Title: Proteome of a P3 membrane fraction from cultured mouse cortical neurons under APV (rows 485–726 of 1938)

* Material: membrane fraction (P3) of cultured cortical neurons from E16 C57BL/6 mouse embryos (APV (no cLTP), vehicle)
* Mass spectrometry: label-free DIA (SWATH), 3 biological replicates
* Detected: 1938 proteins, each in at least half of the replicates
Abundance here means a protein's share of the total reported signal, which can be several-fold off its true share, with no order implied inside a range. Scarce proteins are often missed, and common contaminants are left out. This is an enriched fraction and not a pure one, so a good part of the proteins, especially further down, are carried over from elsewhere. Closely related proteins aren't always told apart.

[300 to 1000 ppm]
Phospholipid-transporting ATPase ABCA1 (Abca1) [P41233]; 3-ketoacyl-CoA thiolase A, peroxisomal (Acaa1a) [Q921H8]; Long-chain-fatty-acid--CoA ligase ACSBG1 (Acsbg1) [Q99PU5]; Alpha-centractin (Actr1a) [P61164]; Aldehyde dehydrogenase, mitochondrial (Aldh2) [P47738]; AP-1 complex subunit beta-1 (Ap1b1) [O35643]; AP-1 complex subunit gamma-1 (Ap1g1) [P22892]; DNA repair nuclease/redox regulator APEX1 (Apex1) [P28352]; Acid ceramidase (Asah1) [Q9WV54]; Argininosuccinate synthase (Ass1) [P16460]; Calcium-dependent secretion activator 1 (Cadps) [Q80TJ1]; Calmodulin-1 (Calm1/Calm2/Calm3) [P0DP26]; CaM kinase-like vesicle-associated protein (Camkv) [Q3UHL1].
Caprin-1 (Caprin1) [Q60865]; Catalase (Cat) [P24270]; CDP-diacylglycerol--inositol 3-phosphatidyltransferase (Cdipt) [Q8VDP6]; COP9 signalosome complex subunit 3 (Cops3) [O88543]; NADH-cytochrome b5 reductase 3 (Cyb5r3) [Q9DCN2]; Cytoplasmic FMR1-interacting protein 1 (Cyfip1) [Q7TMB8]; Dynactin subunit 4 (Dctn4) [Q8CBY8]; Dihydrolipoyl dehydrogenase, mitochondrial (Dld) [O08749]; EGF-like repeat and discoidin I-like domain-containing protein 3 (Edil3) [O35474]; Early endosome antigen 1 (Eea1) [Q8BL66]; Eukaryotic translation elongation factor 1 epsilon-1 (Eef1e1) [Q9D1M4]; Eukaryotic translation initiation factor 4 gamma 1 (Eif4g1) [Q6NZJ6]; Eukaryotic translation initiation factor 4 gamma 2 (Eif4g2) [Q62448].
Elongator complex protein 3 (Elp3) [Q9CZX0]; Band 4.1-like protein 3 (Epb41l3/Epb41l1) [Q9WV92]; Endoplasmic reticulum resident protein 29 (Erp29) [P57759]; Ezrin (Ezr) [P26040]; Constitutive coactivator of PPAR-gamma-like protein 1 (FAM120A) [Q6A0A9]; Flotillin-2 (Flot2) [Q60634]; Glucose-induced degradation protein 8 homolog (Gid8) [Q9D7M1]; Lactoylglutathione lyase (Glo1) [Q9CPU0]; Aspartate aminotransferase, mitochondrial (Got2) [P05202]; Glycogenin-1 (Gyg1) [Q9R062]; Integrin alpha-V (Itgav) [P43406]; Lysosome-associated membrane glycoprotein 2 (Lamp2) [P17047]; Cytosol aminopeptidase (Lap3) [Q9CPY7].
Cytochrome c oxidase subunit 2 (Mtco2) [P00405]; Nck-associated protein 1 (Nckap1) [P28660]; Nicastrin (Ncstn) [P57716]; Protein NDRG2 (Ndrg2) [Q9QYG0]; Nucleoside diphosphate kinase B (Nme2) [Q01768]; NPC intracellular cholesterol transporter 1 (Npc1) [O35604]; Neurotrimin (Ntm) [Q99PJ0]; 2-oxoglutarate dehydrogenase complex component E1 (Ogdh) [Q60597]; Ubiquitin thioesterase OTUB1 (Otub1) [Q7TQI3]; Programmed cell death protein 6 (Pdcd6) [P12815]; Pyruvate dehydrogenase E1 component subunit beta, mitochondrial (Pdhb) [Q9D051]; Peroxiredoxin-4 (Prdx4) [O08807]; Interferon-inducible double-stranded RNA-dependent protein kinase activator A (Prkra) [Q9WTX2].
Proteasome subunit beta type-6 (Psmb6) [Q60692]; Large ribosomal subunit protein uL23 (Rpl23a) [P62751]; Small ribosomal subunit protein eS25 (Rps25) [P62852]; Small ribosomal subunit protein eS28 (Rps28) [P62858]; Sterol carrier protein 2 (Scp2) [P32020]; Septin-11 (Septin11/Septin8) [Q8C1B7]; Septin-6 (Septin6) [Q9R1T4]; Solute carrier family 25 member 3 (Slc25a3) [Q8VEM8]; Vesicular inhibitory amino acid transporter (Slc32a1) [O35633]; Small nuclear ribonucleoprotein-associated protein B (Snrpb/Snrpn) [P27048]; Spectrin beta chain (Sptbn2) [Q68FG2]; Synapsin-1 (Syn1) [O88935]; Very-long-chain enoyl-CoA reductase (Tecr) [Q9CY27].
Thioredoxin-related transmembrane protein 4 (Tmx4) [Q8C0L0]; Twinfilin-1 (Twf1) [Q91YR1]; Ubiquilin-2 (Ubqln2) [Q9QZM0]; E3 ubiquitin-protein ligase UBR4 (Ubr4) [A2AN08]; Vesicle-associated membrane protein-associated protein B (Vapb) [Q9QY76]; Valine--tRNA ligase (Vars1) [Q9Z1Q9]; Synaptic vesicle membrane protein VAT-1 homolog (Vat1) [Q62465].

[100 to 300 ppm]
AP2-associated protein kinase 1 (Aak1) [Q3UHJ0]; Lysophosphatidylserine lipase ABHD12 (Abhd12) [Q99LR1]; Acetyl-CoA acetyltransferase, cytosolic (Acat2) [Q8CAY6]; Lysosomal acid phosphatase (Acp2) [P24638]; Actin-related protein 10 (Actr10) [Q9QZB7]; ArfGAP with dual PH domains 1 (Adap1) [E9PY16]; Alpha-adducin (Add1) [Q9QYC0]; Adenylosuccinate lyase (Adsl) [P54822]; S-adenosylhomocysteine hydrolase-like protein 1 (Ahcyl1) [Q80SW1]; AHNAK nucleoprotein (Ahnak) [E9Q616]; Adenylate kinase isoenzyme 1 (Ak1) [Q9R0Y5]; Alpha-1,3/1,6-mannosyltransferase ALG2 (Alg2) [Q9DBE8].
Ankyrin-2 (Ank2) [Q8C8R3]; AP-1 complex subunit mu-1 (Ap1m1) [P35585]; AP-3 complex subunit beta-2 (Ap3b2) [Q9JME5]; AP-3 complex subunit delta-1 (Ap3d1) [O54774]; Actin-related protein 2/3 complex subunit 5 (Arpc5) [Q9CPW4]; Sodium/potassium-transporting ATPase subunit beta-3 (Atp1b3) [P97370]; Plasma membrane calcium-transporting ATPase 1 (Atp2b1) [G5E829]; Plasma membrane calcium-transporting ATPase 2 (Atp2b2) [Q9R0K7]; ATP synthase peripheral stalk subunit OSCP, mitochondrial (Atp5po) [Q9DB20]; V-type proton ATPase subunit C 1 (Atp6v1c1) [Q9Z1G3]; Phospholipid-transporting ATPase IA (Atp8a1) [P70704]; Large proline-rich protein BAG6 (Bag6) [Q9Z1R2].
Myc box-dependent-interacting protein 1 (Bin1) [O08539]; Cell adhesion molecule 2 (Cadm2) [Q8BLQ9]; Calretinin (Calb2) [Q08331]; T-complex protein 1 subunit zeta-2 (Cct6b) [Q61390]; Leukocyte surface antigen CD47 (Cd47) [Q61735]; CUGBP Elav-like family member 1 (Celf1/Celf2) [P28659]; CLIP-associating protein 1 (Clasp1/Clasp2) [Q80TV8]; Putative lipid scramblase CLPTM1 (Clptm1) [Q8VBZ3]; UMP-CMP kinase (Cmpk1) [Q9DBP5]; Cytosolic non-specific dipeptidase (Cndp2) [Q9D1A2]; Calponin-3 (Cnn3) [Q9DAW9]; Coatomer subunit beta' (Copb2) [O55029].
Coatomer subunit gamma-1 (Copg1) [Q9QZE5]; COP9 signalosome complex subunit 5 (Cops5) [O35864]; Citrate synthase, mitochondrial (Cs) [Q9CZU6]; Cold shock domain-containing protein E1 (Csde1) [Q91W50]; Catenin alpha-1 (Ctnna1) [P26231]; Catenin beta-1 (Ctnnb1) [Q02248]; Lysosomal protective protein (Ctsa) [P16675]; Cytoplasmic FMR1-interacting protein 2 (Cyfip2) [Q5SQX6]; N(G),N(G)-dimethylarginine dimethylaminohydrolase 1 (Ddah1) [Q9CWS0]; DNA damage-binding protein 1 (Ddb1) [Q3U1J4]; Dolichyl-diphosphooligosaccharide--protein glycosyltransferase 48 kDa subunit (Ddost) [O54734]; D-dopachrome decarboxylase (Ddt) [O35215].
Probable ATP-dependent RNA helicase DDX6 (Ddx6) [P54823]; DmX-like protein 2 (Dmxl2) [Q8BPN8]; Auxilin (Dnajc6) [Q80TZ3]; Cytoplasmic dynein 1 light intermediate chain 2 (Dync1li2) [Q6PDL0]; Enoyl-CoA hydratase, mitochondrial (Echs1) [Q8BH95]; Proteasome adapter and scaffold protein ECM29 (Ecpas) [Q6PDI5]; Eukaryotic translation initiation factor 2 subunit 1 (Eif2s1) [Q6ZWX6]; Eukaryotic translation initiation factor 2 subunit 2 (Eif2s2) [Q99L45]; Eukaryotic translation initiation factor 3 subunit K (Eif3k) [Q9DBZ5]; Eukaryotic translation initiation factor 4H (Eif4h) [Q9WUK2]; Eukaryotic translation initiation factor 5 (Eif5) [P59325]; ELAV-like protein 1 (Elavl1) [P70372].
Elongator complex protein 1 (Elp1) [Q7TT37]; Gamma-enolase (Eno2) [P17183]; Mammalian ependymin-related protein 1 (Epdr1) [Q99M71]; Erlin-2 (Erlin2) [Q8BFZ9]; Exonuclease 1 (Exo1) [Q9QZ11]; Acyl-CoA 6-desaturase (Fads2) [Q9Z0R9]; FERM, ARHGEF and pleckstrin domain-containing protein 1 (Farp1) [F8VPU2]; Filamin-B (Flnb) [Q80X90]; Grancalcin (Gca) [Q8VC88]; Glutathione hydrolase 7 (Ggt7) [Q99JP7]; Guanine nucleotide-binding protein subunit alpha-11 (Gna11) [P21278]; Glutamate receptor 2 (Gria2) [P23819].
Glycogen synthase kinase-3 beta (Gsk3b) [Q9WV60]; Glutathione S-transferase P 1 (Gstp1) [P19157]; Glycogen [starch] synthase, muscle (Gys1) [Q9Z1E4]; Histone H1.4 (H1-4) [P43274]; Hexokinase-1 (Hk1) [P17710]; Heterogeneous nuclear ribonucleoprotein M (Hnrnpm) [Q9D0E1]; Heterogeneous nuclear ribonucleoprotein U-like protein 2 (Hnrnpul2) [Q00PI9]; Very-long-chain 3-oxoacyl-CoA reductase (Hsd17b12) [O70503]; 10 kDa heat shock protein, mitochondrial (Hspe1) [Q64433]; Intercellular adhesion molecule 5 (Icam5) [Q60625]; Insulin-degrading enzyme (Ide) [Q9JHR7]; Isocitrate dehydrogenase [NADP], mitochondrial (Idh2) [P54071].
Importin-5 (Ipo5) [Q8BKC5]; Integrin alpha-6 (Itga6) [Q61739]; Kinesin heavy chain isoform 5C (Kif5c) [P28738]; Ragulator complex protein LAMTOR5 (Lamtor5) [Q9D1L9]; Protein ERGIC-53 (Lman1) [Q9D0F3]; Leucine-rich repeat-containing protein 47 (Lrrc47) [Q505F5]; Latexin (Lxn) [P70202]; Microtubule-actin cross-linking factor 1, isoforms 1/2/3/4 (Macf1) [Q9QXZ0]; Lysosomal alpha-mannosidase (Man2b1) [O09159]; Microtubule-associated protein 1S (Map1s) [Q8C052]; Microtubule-associated protein 4 (Map4) [P27546]; Matrin-3 (Matr3) [Q8K310].
DNA replication licensing factor MCM5 (Mcm5) [P49718]; Glutathione S-transferase 3, mitochondrial (Mgst3) [Q9CPU4]; Moesin (Msn) [P26041]; Serine/threonine-protein kinase mTOR (Mtor) [Q9JLN9]; Myosin-14 (Myh14) [Q6URW6]; Neurocalcin-delta (Ncald) [Q91X97]; Neutral cholesterol ester hydrolase 1 (Nceh1) [Q8BLF1]; Neurofilament medium polypeptide (Nefm) [P08553]; Glycylpeptide N-tetradecanoyltransferase 2 (Nmt2) [O70311]; RNA-binding protein Nova-2 (Nova2) [A0A1W2P872]; Puromycin-sensitive aminopeptidase (Npepps) [Q11011]; BDNF/NT-3 growth factors receptor (Ntrk2) [P15209].
Opioid binding protein/cell adhesion molecule-like (Opcml) [G5E8G3]; Oxysterol-binding protein-related protein 8 (Osbpl8) [B9EJ86]; Succinyl-CoA:3-ketoacid coenzyme A transferase 1, mitochondrial (Oxct1) [Q9D0K2]; Platelet-activating factor acetylhydrolase IB subunit beta (Pafah1b1) [P63005]; Poly(rC)-binding protein 3 (Pcbp3/Pcbp2) [P57722]; Calmodulin regulator protein PCP4 (Pcp4) [P63054]; Prenylcysteine oxidase 1 (Pcyox1) [Q9CQF9]; Prenylcysteine oxidase 1-like (Pcyox1l) [Q8C7K6]; ATP-dependent 6-phosphofructokinase, platelet type (Pfkp) [Q9WUA3]; 6-phosphogluconate dehydrogenase, decarboxylating (Pgd) [Q9DCD0]; Membrane-associated progesterone receptor component 2 (Pgrmc2) [Q80UU9]; D-3-phosphoglycerate dehydrogenase (Phgdh) [Q61753].
Platelet-activating factor acetylhydrolase (Pla2g7) [Q60963]; 1-phosphatidylinositol 4,5-bisphosphate phosphodiesterase beta-1 (Plcb1) [Q9Z1B3]; Plexin-A4 (Plxna4) [Q80UG2]; Protein phosphatase 1E (Ppm1e) [Q80TL0]; Protein phosphatase 1 regulatory subunit 7 (Ppp1r7) [Q3UM45]; Prolyl endopeptidase (Prep) [Q9QUR6]; Peroxiredoxin-like 2A (Prxl2a) [Q9CYH2]; PH and SEC7 domain-containing protein 3 (Psd3) [Q2PFD7]; Receptor-type tyrosine-protein phosphatase alpha (Ptpra) [P18052]; Ras-related protein Rab-21 (Rab21) [P35282]; UV excision repair protein RAD23 homolog B (Rad23b) [P54728]; RNA-binding protein 3 (Rbm3) [O89086].
Large ribosomal subunit protein eL32 (Rpl32) [P62911]; Large ribosomal subunit protein eL33 (Rpl35a) [O55142]; Dolichyl-diphosphooligosaccharide--protein glycosyltransferase subunit 1 (Rpn1) [Q91YQ5]; Small ribosomal subunit protein eS17 (Rps17) [P63276]; Small ribosomal subunit protein uS10 (Rps20) [P60867]; Reticulon-3 (Rtn3) [Q9ES97]; Protein RUFY3 (Rufy3) [Q9D394]; RuvB-like 1 (Ruvbl1) [P60122]; SCY1-like protein 2 (Scyl2) [Q8CFE4]; SEC24 homolog C, COPII coat complex component (Sec24c) [G3X972]; Septin-9 (Septin9) [Q80UG5]; Glia-derived nexin (Serpine2) [Q07235].
Solute carrier family 12 member 9 (Slc12a9) [Q99MR3]; Long-chain fatty acid transport protein 4 (Slc27a4) [Q91VE0]; Choline transporter-like protein 1 (Slc44a1) [Q6X893]; Sodium-dependent neutral amino acid transporter SLC6A17 (Slc6a17) [Q8BJI1]; Beta-synuclein (Sncb) [Q91ZZ3]; Testican-2 (Spock2) [Q9ER58]; Stathmin (Stmn1) [P54227]; Succinate--CoA ligase [ADP/GDP-forming] subunit alpha, mitochondrial (Suclg1) [Q9WUM5]; Transcription initiation factor TFIID subunit 4B (Taf4b) [G5E8Z2]; Transgelin (Tagln) [P37804]; Transaldolase (Taldo1) [Q93092]; TAR DNA-binding protein 43 (Tardbp) [Q921F2].
Transferrin receptor protein 1 (Tfrc) [Q62351]; Thioredoxin-related transmembrane protein 2 (Tmx2) [Q9D710]; Toll-interacting protein (Tollip) [Q9QZ06]; Trafficking protein particle complex subunit 4 (Trappc4) [Q9ES56]; Trafficking protein particle complex subunit 6B (Trappc6b) [Q9D289]; Ubiquitin-conjugating enzyme E2 D3 (Ube2d3/Ube2d2) [P61079]; UTP--glucose-1-phosphate uridylyltransferase (Ugp2) [Q91ZJ5]; Regulator of nonsense transcripts 1 (Upf1) [Q9EPU0]; Ubiquitin carboxyl-terminal hydrolase 2 (Usp2) [O88623]; Non-selective voltage-gated ion channel VDAC2 (Vdac2) [Q60930]; Vacuolar protein sorting-associated protein 26A (Vps26a) [P40336]; Vacuolar protein sorting-associated protein 29 (Vps29) [Q9QZ88].
WD repeat-containing protein 1 (Wdr1) [O88342]; Methylosome protein WDR77 (Wdr77) [Q99J09].